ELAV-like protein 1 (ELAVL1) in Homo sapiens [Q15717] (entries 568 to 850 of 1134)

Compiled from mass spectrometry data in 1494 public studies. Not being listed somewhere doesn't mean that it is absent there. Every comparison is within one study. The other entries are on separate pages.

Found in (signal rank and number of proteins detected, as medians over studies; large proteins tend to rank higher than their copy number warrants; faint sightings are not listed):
* mature monocyte-derived dendritic cells (Homo sapiens with human herpesvirus 2) | rank 780 of 3800 (1 study)
* colon goblet cells | rank 1000 of 6800 (1 study)
* lung | rank 740 of 3400 (9 studies, middle half 700 to 1100)
* osteosarcoma cells | rank 1100 of 7100 (1 study)
* monocyte-derived mature dendritic cells (Homo sapiens with Human alphaherpesvirus 2) | rank 800 of 3900 (1 study)
* iPSC-derived astrocytes (Homo sapiens with JC polyomavirus) | rank 1100 of 7600 (1 study)
* TEX cells | rank 1100 of 6800 (1 study)
* intermediate monocytes | rank 830 of 4100 (1 study)
* Capan-2 cells | rank 780 of 3700 (2 studies, 690 to 870)
* patient-derived tumoroids | rank 1100 of 6600 (1 study)
* RD cells (Homo sapiens with Enterovirus A71) | rank 660 of 2600 (1 study)
* retina | rank 840 of 4100 (2 studies, 760 to 920)
* UPMM2 cells | rank 720 of 3000 (1 study)
* lung microvascular endothelial cells | rank 890 of 4600 (1 study)
* SiHa cells (Homo sapiens with Human papillomavirus type 16) | rank 820 of 3900 (1 study)
* pancreatic tumor | rank 1200 of 8200 (2 studies)
* THP-1 cells (Homo sapiens with Mycobacterium marinum) | rank 720 of 3100 (1 study)
* head and neck squamous cell carcinoma tumor | rank 1300 of 9200 (1 study)
* valve interstitial cells | rank 1100 of 7600 (1 study)
* ascending colon | rank 630 of 2300 (1 study)
* Panc 10.05 cells | rank 980 of 5500 (1 study)
* HPAF-II cells | rank 830 of 3800 (2 studies, 780 to 880)
* limbal epithelial stem cells | rank 860 of 4100 (1 study)
* SNU-C5 cells (Homo sapiens with Escherichia coli) | rank 1300 of 9100 (1 study)
* cardiac microtissue | rank 770 of 3300 (1 study)
* TIG-3 cells | rank 1100 of 6700 (1 study)
* placenta barrier model | rank 1100 of 7000 (1 study)
* MCF7 and T47D cells | rank 1200 of 7400 (1 study)
* HCCLM3 cells | rank 1000 of 5800 (1 study)
* dental pulp stem cells | rank 900 of 4400 (1 study)
* HFFF-TERT fibroblasts (Homo sapiens with Human betaherpesvirus 5) | rank 1100 of 7000 (2 studies, 790 to 1500)
* duodenum | rank 500 of 1300 (2 studies, 480 to 520)
* SCC61 cells | rank 790 of 3300 (1 study)
* H9 embryonic stem cells | rank 930 of 4600 (1 study)
* iPSC-derived neuronal cells | rank 1200 of 7600 (1 study)
* ovarian clear cell carcinoma cells | rank 1100 of 6100 (1 study)
* QH cells | rank 820 of 3500 (1 study)
* adipose tissue mast cells | rank 760 of 3000 (1 study)
* SQ20B cells | rank 790 of 3200 (1 study)
* hepatic progenitor cells | rank 810 of 3400 (1 study)
* differentiated neural progenitor cells | rank 1100 of 5900 (1 study)
* cardiac fibroblasts | rank 790 of 3200 (2 studies, 750 to 820)
* HMEC-1 cells | rank 800 of 3300 (1 study)
* alveoli | rank 520 of 1400 (1 study)
* urothelial tumoroids | rank 870 of 3800 (1 study)
* HPDE cells | rank 710 of 2500 (1 study)
* SiHa cells | rank 530 of 1400 (1 study)
* prostate | rank 710 of 2500 (4 studies, 370 to 1100)
* cervical squamous cell carcinoma cells | rank 1100 of 6300 (1 study)
* HFFF2 cells | rank 1200 of 6700 (1 study)
* melanoma | rank 1200 of 7300 (3 studies, 420 to 1600)
* Huh7 cells (Homo sapiens with Zika virus) | rank 600 of 1800 (1 study)
* glomeruli | rank 900 of 4000 (2 studies, 830 to 960)
* spinal cord | rank 410 of 820 (1 study)
* Hs 766T cells | rank 750 of 2700 (1 study)
* distal colon | rank 570 of 1600 (1 study)
* BxPC-3 cells | rank 840 of 3300 (3 studies, 730 to 840)
* skin mast cells | rank 790 of 2900 (1 study)
* HFFF-TERT fibroblasts (Homo sapiens with Vaccinia virus) | rank 1200 of 6900 (2 studies, 940 to 1500)
* SNU-C5 cells | rank 1300 of 8000 (1 study)
* aortic endothelial cells | rank 1100 of 6100 (2 studies, 510 to 1800)
* Caki-1 cells | rank 610 of 1700 (2 studies, 460 to 760)
* lymphoblastoid cells | rank 880 of 3600 (2 studies, 560 to 1200)
* skull bone marrow | rank 970 of 4300 (1 study)
* epidermis of skin equivalent | rank 900 of 3700 (1 study)
* HLE-B3 cells | rank 1000 of 4600 (1 study)
* proximal colon | rank 590 of 1600 (1 study)
* placental villi (Homo sapiens with Zika virus) | rank 850 of 3200 (1 study)
* GSC456 glioblastoma stem cells | rank 1300 of 7000 (1 study)
* Huh7 cells (Homo sapiens with Poliovirus) | rank 630 of 1800 (1 study)
* bone marrow mesenchymal stromal cells | rank 1000 of 4800 (2 studies, 660 to 1400)
* pancreas | rank 900 of 3600 (6 studies, 280 to 1600)
* cartilage chondrocytes | rank 830 of 3100 (1 study)
* differentiated SH-SY5Y cells | rank 550 of 1300 (1 study)
* HFFF-TERT fibroblasts | rank 1200 of 6900 (2 studies, 930 to 1600)
* colon | rank 990 of 4300 (9 studies, middle half 740 to 1000)
* adrenal gland | rank 1200 of 6300 (3 studies, 310 to 1700)
* brain | rank 1000 of 4700 (5 studies, 710 to 2400)
* iPSC-derived retinal pigment epithelium | rank 1300 of 7600 (1 study)
* jejunal enterocytes | rank 1200 of 6200 (1 study)
* kidney | rank 860 of 3200 (7 studies, 400 to 1600)
* ACH-3P cells | rank 780 of 2600 (1 study)
* dermal microvascular endothelial cells | rank 1300 of 6700 (2 studies, 390 to 2100)
* gastric tumor tissue immune cells | rank 620 of 1600 (1 study)
* bone marrow mesenchymal progenitor cells | rank 910 of 3500 (1 study)
* exocrine pancreas parenchyma | rank 770 of 2500 (1 study)
* cancer cell lines | rank 1300 of 6900 (2 studies, 910 to 1700)
* circulating osteoprogenitor cells | rank 830 of 2900 (1 study)
* 451Lu cells | rank 980 of 4000 (1 study)
* bone marrow plasma cells | rank 980 of 3900 (1 study)
* trigeminal ganglion | rank 750 of 2300 (1 study)
* high-grade glioma | rank 920 of 3500 (2 studies, 600 to 1200)
* tubulointerstitium | rank 560 of 1300 (1 study)
* esophageal epithelium | rank 790 of 2500 (1 study)
* placental villi | rank 900 of 3200 (1 study)
* C3A cells | rank 930 of 3400 (1 study)
* HFF-1 cells (Homo sapiens with Monkeypox virus) | rank 870 of 3000 (1 study)
* epidermis | rank 750 of 2300 (3 studies, 730 to 1200)
* mitral valve | rank 860 of 3000 (1 study)
* skin organoid epidermis | rank 1300 of 7100 (1 study)
* iPSC-derived macrophages | rank 1100 of 4500 (4 studies, 730 to 1400)
* neuroblastoma cells | rank 830 of 2700 (2 studies, 750 to 900)
* organotypic epidermis | rank 1300 of 6700 (1 study)
* terminal ileum | rank 630 of 1500 (1 study)
* menstrual blood-derived mesenchymal stem cells | rank 580 of 1300 (1 study)
* giant cell tumor of bone cells | rank 1400 of 7000 (1 study)
* HPAC cells | rank 1100 of 4300 (2 studies, 770 to 1400)
* cerebellar cortex | rank 550 of 1100 (2 studies, 250 to 860)
* BJ fibroblasts | rank 820 of 2500 (1 study)
* hippocampal graft (Homo sapiens with Mus musculus) | rank 1400 of 7600 (1 study)
* A549 cells (Homo sapiens with Simian adenovirus Y25 with Severe acute respiratory syndrome coronavirus 2) | rank 1300 of 6400 (1 study)
* hepatocyte-like cells | rank 950 of 3300 (1 study)
* NUGC cells | rank 790 of 2200 (1 study)
* meningioma | rank 670 of 1600 (2 studies, 650 to 690)
* intestinal epithelial cell monolayers | rank 1200 of 5500 (1 study)
* MDA-MB-231-LM2 cells | rank 1300 of 5600 (1 study)
* myoblasts | rank 870 of 2700 (2 studies, 680 to 1100)
* urinary bladder | rank 930 of 3100 (2 studies, 490 to 1400)
* heart | rank 990 of 3500 (4 studies, 590 to 1500)
* pancreatic islets | rank 1200 of 4700 (3 studies, 590 to 1200)
* HEK293T cells (Homo sapiens with Human immunodeficiency virus 1) | rank 480 of 800 (1 study)
* HEK293T cells (Homo sapiens with Human immunodeficiency virus 2) | rank 480 of 820 (1 study)
* intracellular in epithelial cells (Pseudomonas aeruginosa with Homo sapiens) | rank 1100 of 4200 (1 study)
* intestinal organoid monolayers (Homo sapiens with microbial community) | rank 1400 of 6300 (1 study)
* iris | rank 900 of 2800 (1 study)
* induced hepatocytes | rank 1300 of 5900 (1 study)
* cancer-associated fibroblasts | rank 1400 of 6700 (2 studies, 550 to 2300)
* osteoblasts | rank 1400 of 7100 (1 study)
* skin | rank 970 of 3200 (12 studies, middle half 750 to 1300)
* monocyte-derived macrophages | rank 1100 of 4300 (9 studies, middle half 850 to 1500)
* retinal pigment epithelium | rank 1500 of 7100 (1 study)
* myotubes | rank 890 of 2500 (3 studies, 540 to 1300)
* anterior lens capsule | rank 1300 of 5500 (1 study)
* macrophages | rank 1100 of 3600 (2 studies, 1000 to 1100)
* breast | rank 850 of 2300 (6 studies, 530 to 940)
* colon mucosa | rank 1100 of 3700 (4 studies, 970 to 1300)
* occipital cortex | rank 1100 of 3800 (1 study)
* bronchoalveolar lavage fluid | rank 1000 of 3200 (2 studies, 860 to 1200)
* iPSC-derived microglia | rank 1200 of 4800 (4 studies, 640 to 2300)
* naive pluripotent stem cells | rank 1200 of 4300 (1 study)
* tumor interstitial fluid | rank 860 of 2200 (1 study)
* aortic valve | rank 1100 of 3800 (1 study)
* dermis | rank 910 of 2500 (2 studies, 840 to 980)
* alveolar type 2 epithelial cells | rank 930 of 2600 (1 study)
* H1944 cells | rank 940 of 2700 (1 study)
* blood serum | rank 670 of 1300 (1 study)
* 2-cell embryo | rank 1400 of 6100 (1 study)
* NCM460 cells | rank 680 of 1300 (1 study)
* SGBS preadipocytes | rank 940 of 2600 (1 study)
* hepatocyte spheroids | rank 1100 of 3200 (3 studies, 1000 to 1400)
* H292 cells | rank 770 of 1700 (1 study)
* HCC38 cells | rank 580 of 960 (1 study)
* CFPAC-1 cells | rank 910 of 2300 (1 study)
* SUIT-2.028 cells | rank 800 of 1700 (1 study)
* germinal vesicle oocytes | rank 1500 of 6000 (1 study)
* seminal vesicle | rank 830 of 1800 (1 study)
* primary hepatocytes | rank 1400 of 5400 (2 studies)
* podocytes | rank 1000 of 2700 (2 studies, 710 to 1300)
* cultured adipocytes | rank 1500 of 6000 (1 study)
* cytotrophoblast progenitor cells | rank 1100 of 2900 (1 study)
* thoracic aorta | rank 1600 of 6800 (1 study)
* MDA-MB-436 cells | rank 790 of 1600 (1 study)
* liver spheroids | rank 1500 of 5900 (1 study)
* gingival crevicular fluid (Homo sapiens with microbial community) | rank 970 of 2500 (1 study)
* skull | rank 1300 of 4200 (2 studies, 1000 to 1500)
* hepatocytes | rank 1200 of 3500 (7 studies, 950 to 1400)
* air-liquid interface bronchial epithelial cultures (Homo sapiens with Rhinovirus C) | rank 870 of 1900 (1 study)
* prostate tumor orthograft (Homo sapiens with Mus musculus) | rank 1100 of 3000 (1 study)
* paraganglioma | rank 1200 of 3500 (1 study)
* Tig120 fibroblasts | rank 1200 of 3500 (1 study)
* 3D bone model | rank 1200 of 3300 (1 study)
* foreskin fibroblasts | rank 1100 of 3000 (3 studies, 750 to 1400)
* blood neutrophils | rank 1300 of 4000 (7 studies, 860 to 1700)
* bile duct | rank 1100 of 2800 (2 studies, 500 to 1600)
* endometrial stromal cells | rank 720 of 1300 (1 study)
* subcutaneous adipose tissue | rank 1400 of 4800 (2 studies, 1100 to 1700)
* placenta | rank 810 of 1600 (3 studies, 510 to 1400)
* lymph node | rank 910 of 2000 (1 study)
* upper respiratory tract swabs (Homo sapiens with Severe acute respiratory syndrome coronavirus 2) | rank 710 of 1200 (1 study)
* glomerulus | rank 880 of 1800 (4 studies, 640 to 990)
* frontal cortex | rank 1300 of 3900 (4 studies, 740 to 2800)
* colon submucosa/wall | rank 1100 of 3000 (1 study)
* anus | rank 1000 of 2600 (1 study)
* middle temporal gyrus | rank 1200 of 3200 (1 study)
* HFFF-TERT fibroblasts (Homo sapiens with human cytomegalovirus) | rank 1600 of 5800 (1 study)
* heart left ventricle | rank 1400 of 4300 (4 studies, 1100 to 1400)
* cerebral cortex | rank 1400 of 4600 (6 studies, 200 to 1700)
* pleura | rank 1600 of 5500 (1 study)
* sensorimotor cortex | rank 1200 of 3200 (1 study)
* Caki-2 cells | rank 630 of 910 (1 study)
* myospheres | rank 1000 of 2500 (1 study)
* kidney cortex | rank 1200 of 3100 (3 studies, 230 to 1600)
* CHME3 cells | rank 1300 of 3800 (1 study)
* liver | rank 1500 of 4700 (21 studies, middle half 1200 to 1700)
* thyroid | rank 950 of 1900 (3 studies, 810 to 1300)
* kidney tubulointerstitium | rank 1800 of 6800 (1 study)
* skeletal muscle myotubes | rank 1300 of 3400 (2 studies, 1200 to 1300)
* HFE145 cells | rank 1100 of 2400 (1 study)
* low-grade serous ovarian cancer cells | rank 1300 of 3400 (1 study)
* gastric tumor tissue | rank 850 of 1500 (1 study)
* medulla oblongata | rank 1200 of 2900 (1 study)
* meibomian gland carcinoma cells | rank 1400 of 3800 (1 study)
* cultured breast cell line | rank 1800 of 6900 (1 study)
* pancreatic ductal adenocarcinoma cells | rank 850 of 1400 (1 study)
* NCI-H1568 cells | rank 1900 of 7200 (1 study)
* MEL202 R625G-DEG cells | rank 2000 of 7900 (1 study)
* white matter | rank 1400 of 3600 (3 studies, 1200 to 2300)
* blastocyst | rank 1700 of 5800 (1 study)
* myocardium | rank 1200 of 2800 (1 study)
* synovial fibroblasts | rank 1500 of 4100 (2 studies)
* WI-38 cells | rank 1200 of 2500 (1 study)
* gastric tumor stroma | rank 910 of 1500 (1 study)
* neutrophils | rank 1300 of 3100 (4 studies, 1100 to 1800)
* decidua | rank 1000 of 1900 (1 study)
* olfactory mucosa | rank 1400 of 3300 (1 study)
* meninges | rank 1200 of 2800 (2 studies, 1200 to 1300)
* left ventricle | rank 1700 of 5000 (5 studies, 1100 to 2100)
* metastatic pancreatic ductal adenocarcinoma tumor | rank 2000 of 7000 (1 study)
* right atrium | rank 1700 of 5200 (2 studies, 1600 to 1900)
* MRC-5 cells (Homo sapiens with Simian adenovirus Y25 with Severe acute respiratory syndrome coronavirus 2) | rank 1900 of 5900 (1 study)
* olfactory bulb | rank 1400 of 3000 (2 studies, 1100 to 1600)
* pancreatic cancer cell lines | rank 1500 of 3500 (1 study)
* temporal cortex | rank 1700 of 4800 (2 studies, 1600 to 1800)
* entorhinal cortex | rank 1700 of 4800 (1 study)
* liver microtissues | rank 900 of 1300 (1 study)
* prefrontal cortex | rank 2300 of 8500 (1 study)
* hTERT-BJ-5ta fibroblasts | rank 1200 of 2300 (1 study)
* chorionic villi | rank 990 of 1500 (1 study)
* PANC-1 and stellate cell co-culture | rank 1200 of 2200 (1 study)
* adrenal medulla | rank 1300 of 2400 (1 study)
* skeletal muscle | rank 1400 of 3100 (8 studies, middle half 1300 to 1700)
* pancreatic stroma | rank 1200 of 2000 (1 study)
* muscle-tendon tissue | rank 1400 of 3000 (1 study)
* HFF cells infected with parasites (Toxoplasma gondii with Homo sapiens) | rank 1700 of 4000 (1 study)
* ileum | rank 1600 of 3500 (1 study)
* skeletal muscle fibers | rank 1200 of 2200 (3 studies, 890 to 1400)
* soleus muscle | rank 1600 of 3600 (1 study)
* oocytes | rank 1200 of 1900 (1 study)
* right atrial appendage | rank 1700 of 3900 (1 study)
* NCI-H929 cells | rank 2500 of 8500 (1 study)
* synovial membrane | rank 2300 of 7000 (1 study)
* LM2 cells | rank 2400 of 7400 (1 study)
* brown adipocytes | rank 1500 of 3100 (1 study)
* THP-1 macrophages (Homo sapiens with Vaccinia virus) | rank 2400 of 7200 (1 study)
* stratum corneum | rank 1700 of 3500 (1 study)
* carotid atherosclerotic plaque | rank 1900 of 4400 (1 study)
* adipocytes | rank 1700 of 3700 (2 studies, 1600 to 1800)
* hippocampus | rank 1800 of 4200 (3 studies, 1400 to 2100)
* parietal cortex | rank 1700 of 3700 (1 study)
* fibroblasts (Homo sapiens with Murine respirovirus) | rank 2400 of 7300 (1 study)
* left atrium | rank 2100 of 5300 (1 study)
* CA1 region of hippocampus | rank 2100 of 5300 (1 study)
* sonicate fluid | rank 1500 of 2700 (1 study)
* interventricular septum | rank 2200 of 5400 (1 study)
* SCaBER cells | rank 2200 of 5400 (1 study)
* substantia nigra | rank 2200 of 5000 (2 studies, 2100 to 2300)
* uterine fluid | rank 1500 of 2400 (1 study)
* MCF7-TR cells | rank 1800 of 3100 (1 study)
* thrombus | rank 1500 of 2300 (1 study)
* JJN-3 cells | rank 2900 of 8400 (1 study)
* femoral artery | rank 1900 of 3600 (1 study)
* MKN45 cells | rank 1600 of 2400 (1 study)
* left ventricle myocardium | rank 1800 of 2800 (1 study)
* mammary xenograft tumor (Homo sapiens with Mus musculus) | rank 3100 of 8100 (1 study)
* platelets | rank 2100 of 3500 (3 studies, 960 to 2100)
* perirhinal cortex | rank 2500 of 4900 (1 study)
* premotor cortex | rank 2100 of 3700 (1 study)
* dorsolateral prefrontal cortex | rank 1900 of 2800 (1 study)
* temporal lobe | rank 2200 of 3800 (1 study)
* brainstem | rank 2300 of 4000 (1 study)
* tear fluid | rank 2100 of 3200 (2 studies, 2000 to 2100)
* renal proximal tubular epithelial cells (Homo sapiens with BK polyomavirus) | rank 3400 of 7500 (1 study)
* renal proximal tubular epithelial cells | rank 3600 of 7500 (1 study)
* urothelial cells (Homo sapiens with BK polyomavirus) | rank 3600 of 7500 (1 study)
* sperm | rank 3000 of 5000 (4 studies, 1300 to 4600)
* urothelial cells | rank 3700 of 7500 (1 study)

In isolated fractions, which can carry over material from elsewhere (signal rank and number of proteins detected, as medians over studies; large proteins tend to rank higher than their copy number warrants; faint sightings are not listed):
* HAP1 cells, nucleus | rank 36 of 2400 (1 study)
* HEK293 cells, chromatin | rank 50 of 4500 (1 study)
* U2OS cells, chromatin | rank 52 of 3600 (2 studies, 50 to 54)
* MDS-L cells, nucleus | rank 43 of 2400 (1 study)
* HEK293F cells, nucleus | rank 67 of 5100 (1 study)
* REH cells, nucleus | rank 45 of 1400 (1 study)
* foreskin fibroblasts, nucleus | rank 84 of 4500 (1 study)